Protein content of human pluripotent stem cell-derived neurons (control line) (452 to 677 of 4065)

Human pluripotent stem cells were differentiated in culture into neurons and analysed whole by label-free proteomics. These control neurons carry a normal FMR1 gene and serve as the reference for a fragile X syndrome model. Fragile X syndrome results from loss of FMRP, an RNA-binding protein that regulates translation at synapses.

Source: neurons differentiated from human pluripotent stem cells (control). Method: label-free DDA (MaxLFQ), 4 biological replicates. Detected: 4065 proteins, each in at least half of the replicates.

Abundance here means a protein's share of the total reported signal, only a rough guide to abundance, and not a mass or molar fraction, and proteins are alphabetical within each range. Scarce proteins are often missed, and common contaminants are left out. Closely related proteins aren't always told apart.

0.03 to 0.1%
Gene name	Protein id	Description
ACTN1	P12814	Alpha-actinin-1
ADAR	P55265	Double-stranded RNA-specific adenosine deaminase
ADD2	P35612	Beta-adducin
ALYREF	Q86V81	THO complex subunit 4
ANXA5	P08758	Annexin A5
ARPC1A	Q92747	Actin-related protein 2/3 complex subunit 1A
ATP2A2	P16615	Sarcoplasmic/endoplasmic reticulum calcium ATPase 2
ATP2B4	P23634	Plasma membrane calcium-transporting ATPase 4
CDH2	P19022	Cadherin-2
CLIC1	O00299	Chloride intracellular channel protein 1
CLIC4	Q9Y696	Chloride intracellular channel protein 4
CNDP2	Q96KP4	Cytosolic non-specific dipeptidase
COPB1	P53618	Coatomer subunit beta
COTL1	Q14019	Coactosin-like protein
CXADR	P78310	Coxsackievirus and adenovirus receptor
DARS1	P14868	Aspartate--tRNA ligase, cytoplasmic
DDB1	Q16531	DNA damage-binding protein 1
EEF1A2	Q05639	Elongation factor 1-alpha 2
EIF4G1	Q04637	Eukaryotic translation initiation factor 4 gamma 1
EIF4G2	P78344	Eukaryotic translation initiation factor 4 gamma 2
ELAVL4	P26378	ELAV-like protein 4
ERH	P84090	Enhancer of rudimentary homolog
ETFA	P13804	Electron transfer flavoprotein subunit alpha, mitochondrial
FDPS	P14324	Farnesyl pyrophosphate synthase
FH	P07954	Fumarate hydratase, mitochondrial
FOCAD	Q5VW36	Focadhesin
G3BP1	Q13283	Ras GTPase-activating protein-binding protein 1
GNG2	P59768	Guanine nucleotide-binding protein G(I)/G(S)/G(O) subunit gamma-2
GOT1	P17174	Aspartate aminotransferase, cytoplasmic
GRHPR	Q9UBQ7	Glyoxylate reductase/hydroxypyruvate reductase
HADHA	P40939	Trifunctional enzyme subunit alpha, mitochondrial
HMGB3	O15347	High mobility group protein B3
HNRNPF	P52597	Heterogeneous nuclear ribonucleoprotein F
HNRNPUL1	Q9BUJ2	Heterogeneous nuclear ribonucleoprotein U-like protein 1
HSD17B4	P51659	Peroxisomal multifunctional enzyme type 2
KARS1	Q15046	Lysine--tRNA ligase
L1CAM	P32004	Neural cell adhesion molecule L1
LASP1	Q14847	LIM and SH3 domain protein 1
MACF1	Q9UPN3	Microtubule-actin cross-linking factor 1, isoforms 1/2/3/4/5
MAP1LC3B/MAP1LC3B2	Q9GZQ8	Microtubule-associated protein 1 light chain 3 beta
MAPK1	P28482	Mitogen-activated protein kinase 1
MAT2A	P31153	S-adenosylmethionine synthase isoform type-2
MSI1	O43347	RNA-binding protein Musashi homolog 1
MYO5A	Q9Y4I1	Unconventional myosin-Va
NSFL1C	Q9UNZ2	NSFL1 cofactor p47
PDLIM5	Q96HC4	PDZ and LIM domain protein 5
PFAS	O15067	Phosphoribosylformylglycinamidine synthase
PFKL	P17858	ATP-dependent 6-phosphofructokinase, liver type
PON2	Q15165	Serum paraoxonase/arylesterase 2
PRKACA/PRKACB	P17612	cAMP-dependent protein kinase catalytic subunit alpha
PSAT1	Q9Y617	Phosphoserine aminotransferase
PSMA1	P25786	Proteasome subunit alpha type-1
PSMA3	P25788	Proteasome subunit alpha type-3
PSMB7	Q99436	Proteasome subunit beta type-7
PSMC2	P35998	26S proteasome regulatory subunit 7
PSMC5	P62195	26S proteasome regulatory subunit 8
PSMD13	Q9UNM6	26S proteasome non-ATPase regulatory subunit 13
PSMD3	O43242	26S proteasome non-ATPase regulatory subunit 3
PSPC1	Q8WXF1	Paraspeckle component 1
RAB10	P61026	Ras-related protein Rab-10
RAB2A	P61019	Ras-related protein Rab-2A
RAB7A	P51149	Ras-related protein Rab-7a
RAC1/RAC2	P63000	Ras-related C3 botulinum toxin substrate 1
RAD23B	P54727	UV excision repair protein RAD23 homolog B
RALY	Q9UKM9	RNA-binding protein Raly
RARS1	P54136	Arginine--tRNA ligase, cytoplasmic
RBM4	Q9BWF3	RNA-binding protein 4
RPL10	P27635	Large ribosomal subunit protein uL16
RPL13	P26373	Large ribosomal subunit protein eL13
RPL18	Q07020	Large ribosomal subunit protein eL18
RPL23A	P62750	Large ribosomal subunit protein uL23
RPL27A	P46776	Large ribosomal subunit protein uL15
RPL7A	P62424	Large ribosomal subunit protein eL8
RPN2	P04844	Dolichyl-diphosphooligosaccharide--protein glycosyltransferase subunit 2
RPS10-NUDT3	A0A1W2PQS6	Small ribosomal subunit protein eS10
RPS16	P62249	Small ribosomal subunit protein uS9
RPS17	P08708	Small ribosomal subunit protein eS17
RPS19	P39019	Small ribosomal subunit protein eS19
RPS27	P42677	Small ribosomal subunit protein eS27
RPS7	P62081	Small ribosomal subunit protein eS7
RUVBL1	Q9Y265	RuvB-like 1
SDHA	P31040	Succinate dehydrogenase [ubiquinone] flavoprotein subunit, mitochondrial
SMARCA5	O60264	SWI/SNF-related matrix-associated actin-dependent regulator of chromatin subfamily A member 5
SMC1A	Q14683	Structural maintenance of chromosomes protein 1A
SMC3	Q9UQE7	Structural maintenance of chromosomes protein 3
SNRNP70	P08621	U1 small nuclear ribonucleoprotein 70 kDa
SNRPD2	P62316	Small nuclear ribonucleoprotein Sm D2
SOD2	P04179	Superoxide dismutase [Mn], mitochondrial
SRGAP3	O43295	SLIT-ROBO Rho GTPase-activating protein 3
SRP14	P37108	Signal recognition particle 14 kDa protein
SRRM2	Q9UQ35	Serine/arginine repetitive matrix protein 2
SRRT	Q9BXP5	Serrate RNA effector molecule homolog
SRSF2	Q01130	Serine/arginine-rich splicing factor 2
TAF15	Q92804	TATA-binding protein-associated factor 2N
TARDBP	Q13148	TAR DNA-binding protein 43
TOP1	P11387	DNA topoisomerase 1
TUBB2A	Q13885	Tubulin beta-2A chain
UBE2L3/UBE2L5	P68036	Ubiquitin-conjugating enzyme E2 L3
UGGT1	Q9NYU2	UDP-glucose:glycoprotein glucosyltransferase 1
UQCRC1	P31930	Cytochrome b-c1 complex subunit 1, mitochondrial
USO1	O60763	General vesicular transport factor p115
VARS1	P26640	Valine--tRNA ligase
WDR1	O75083	WD repeat-containing protein 1
ZC2HC1A	Q96GY0	Zinc finger C2HC domain-containing protein 1A

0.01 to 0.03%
Gene	Accession	Protein name
ACIN1	Q9UKV3	Apoptotic chromatin condensation inducer in the nucleus
ACTC1/ACTG2/ACTA2/…	P68032	Actin, alpha cardiac muscle 1
ACTR2	P61160	Actin-related protein 2
AFDN	P55196	Afadin
AKR1C2	P52895	Aldo-keto reductase family 1 member C2
ALDH2	P05091	Aldehyde dehydrogenase, mitochondrial
ANP32E	Q9BTT0	Acidic leucine-rich nuclear phosphoprotein 32 family member E
AP2A2	O94973	AP-2 complex subunit alpha-2
API5	Q9BZZ5	Apoptosis inhibitor 5
ARPC2	O15144	Actin-related protein 2/3 complex subunit 2
ATAT1	Q5SQI0	Alpha-tubulin N-acetyltransferase 1
C1QBP	Q07021	Complement component 1 Q subcomponent-binding protein, mitochondrial
CAPRIN1	Q14444	Caprin-1
CBX1	P83916	Chromobox protein homolog 1
CENPV	Q7Z7K6	Centromere protein V
CHORDC1	Q9UHD1	Cysteine and histidine-rich domain-containing protein 1
CLASP1	Q7Z460	CLIP-associating protein 1
CLIP2	Q9UDT6	CAP-Gly domain-containing linker protein 2
CLTA	P09496	Clathrin light chain A
COX4I1	P13073	Cytochrome c oxidase subunit 4 isoform 1, mitochondrial
CSNK2A1/CSNK2A3	P68400	Casein kinase II subunit alpha
CTBP1	Q13363	C-terminal-binding protein 1
CTPS1	P17812	CTP synthase 1
CTSD	P07339	Cathepsin D
DBI	P07108	Acyl-CoA-binding protein
DBNL	Q9UJU6	Drebrin-like protein
DIAPH1	O60610	Protein diaphanous homolog 1
DNAJA2	O60884	DnaJ homolog subfamily A member 2
DNM1L	O00429	Dynamin-1-like protein
EIF3C/EIF3CL	Q99613	Eukaryotic translation initiation factor 3 subunit C
EIF4A2	Q14240	Eukaryotic initiation factor 4A-II
EIF4B	P23588	Eukaryotic translation initiation factor 4B
EIF5B	O60841	Eukaryotic translation initiation factor 5B
ELOC	Q15369	Elongin-C
ENAH	Q8N8S7	Protein enabled homolog
EPB41L1	Q9H4G0	Band 4.1-like protein 1
FARSB	Q9NSD9	Phenylalanine--tRNA ligase beta subunit
FKBP1A	P62942	Peptidyl-prolyl cis-trans isomerase FKBP1A
FNBP1L	Q5T0N5	Formin-binding protein 1-like
GART	P22102	Trifunctional purine biosynthetic protein adenosine-3
GATD3	P0DPI2	Glutamine amidotransferase-like class 1 domain-containing protein 3, mitochondrial
GCN1	Q92616	Stalled ribosome sensor GCN1
GLUD1/GLUD2	P00367	Glutamate dehydrogenase 1, mitochondrial
GMPS	P49915	GMP synthase [glutamine-hydrolyzing]
GNB2	P62879	Guanine nucleotide-binding protein G(I)/G(S)/G(T) subunit beta-2
GPC2	Q8N158	Glypican-2
GSK3B	P49841	Glycogen synthase kinase-3 beta
GSPT1	P15170	Eukaryotic peptide chain release factor GTP-binding subunit ERF3A
HCFC1	P51610	Host cell factor 1
HDAC2	Q92769	Histone deacetylase 2
HK1	P19367	Hexokinase-1
HNRNPH2	P55795	Heterogeneous nuclear ribonucleoprotein H2
HSD17B10	Q99714	3-hydroxyacyl-CoA dehydrogenase type-2
IARS1	P41252	Isoleucine--tRNA ligase, cytoplasmic
IPO7	O95373	Importin-7
KPNA4	O00629	Importin subunit alpha-3
KTN1	Q86UP2	Kinectin
LRRC59	Q96AG4	Leucine-rich repeat-containing protein 59
LTA4H	P09960	Leukotriene A-4 hydrolase
LYPLA2	O95372	Acyl-protein thioesterase 2
MTPN	P58546	Myotrophin
MYL12A/MYL12B	P19105	Myosin regulatory light chain 12A
MYO18A	Q92614	Unconventional myosin-XVIIIa
NARS1	O43776	Asparagine--tRNA ligase, cytoplasmic
NME2/NME2P1	P22392	Nucleoside diphosphate kinase B
NOP56	O00567	Nucleolar protein 56
NOVA2	Q9UNW9	RNA-binding protein Nova-2
OGA	O60502	Protein O-GlcNAcase
PCNA	P12004	Proliferating cell nuclear antigen
PDCD6IP	Q8WUM4	Programmed cell death 6-interacting protein
PLCG1	P19174	1-phosphatidylinositol 4,5-bisphosphate phosphodiesterase gamma-1
POR	P16435	NADPH--cytochrome P450 reductase
PPP2CB	P62714	Serine/threonine-protein phosphatase 2A catalytic subunit beta isoform
PRKAR1A	P10644	cAMP-dependent protein kinase type I-alpha regulatory subunit
PSMB2	P49721	Proteasome subunit beta type-2
PSMB5	P28074	Proteasome subunit beta type-5
PSMC3	P17980	26S proteasome regulatory subunit 6A
PSME1	Q06323	Proteasome activator complex subunit 1
PTBP2	Q9UKA9	Polypyrimidine tract-binding protein 2
QARS1	P47897	Glutamine--tRNA ligase
RAB1A	P62820	Ras-related protein Rab-1A
RANBP2	P49792	E3 SUMO-protein ligase RanBP2
RBM3	P98179	RNA-binding protein 3
RBM39	Q14498	RNA-binding protein 39
RBM8A	Q9Y5S9	RNA-binding protein 8A
RCC2	Q9P258	Protein RCC2
RDX	P35241	Radixin
RO60	P10155	RNA-binding protein RO60
RPL14	P50914	Large ribosomal subunit protein eL14
RPL18A	Q02543	Large ribosomal subunit protein eL20
RPL19	P84098	Large ribosomal subunit protein eL19
RPL26L1	Q9UNX3	Ribosomal protein uL24-like
RPS11	P62280	Small ribosomal subunit protein uS17
RPS23	P62266	Small ribosomal subunit protein uS12
RPS25	P62851	Small ribosomal subunit protein eS25
RTN1	Q16799	Reticulon-1
RTRAF	Q9Y224	RNA transcription, translation and transport factor protein
RUVBL2	Q9Y230	RuvB-like 2
SARNP	P82979	SAP domain-containing ribonucleoprotein
SARS1	P49591	Serine--tRNA ligase, cytoplasmic
SEPTIN9	Q9UHD8	Septin-9
SF3A3	Q12874	Splicing factor 3A subunit 3
SFXN1	Q9H9B4	Sideroflexin-1
SGTA	O43765	Small glutamine-rich tetratricopeptide repeat-containing protein alpha
SKP1	P63208	S-phase kinase-associated protein 1
SLC25A1	P53007	Tricarboxylate transport protein, mitochondrial
SLC25A3	Q00325	Solute carrier family 25 member 3
SNRPD3	P62318	Small nuclear ribonucleoprotein Sm D3
SSRP1	Q08945	FACT complex subunit SSRP1
TJP1	Q07157	Tight junction protein 1
TLN1	Q9Y490	Talin-1
TMED10	P49755	Transmembrane emp24 domain-containing protein 10
TMEM43	Q9BTV4	Transmembrane protein 43
TPM3	P06753	Tropomyosin alpha-3 chain
TSN	Q15631	Translin
UBTF	P17480	Nucleolar transcription factor 1
UQCRC2	P22695	Cytochrome b-c1 complex subunit 2, mitochondrial
USP7	Q93009	Ubiquitin carboxyl-terminal hydrolase 7
USP9X	Q93008	Ubiquitin carboxyl-terminal hydrolase 9X
VAPB	O95292	Vesicle-associated membrane protein-associated protein B/C
WARS1	P23381	Tryptophan--tRNA ligase, cytoplasmic
ZNF512	Q96ME7	Zinc finger protein 512